3-Ethylcatechol sulfate

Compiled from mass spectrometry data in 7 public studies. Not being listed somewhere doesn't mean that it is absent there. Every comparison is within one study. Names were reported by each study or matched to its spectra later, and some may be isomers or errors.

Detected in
* blood plasma (Homo sapiens) — 6 studies
* urine (Homo sapiens) — 1 study

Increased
* blood plasma of adults aged 40-80 years from the SPIROMICS cohort | current smokers vs never smokers | 1.5× (n=57)
* blood plasma of older adults from the COPDGene cohort | current smokers vs never smokers | 2.1× (n=65)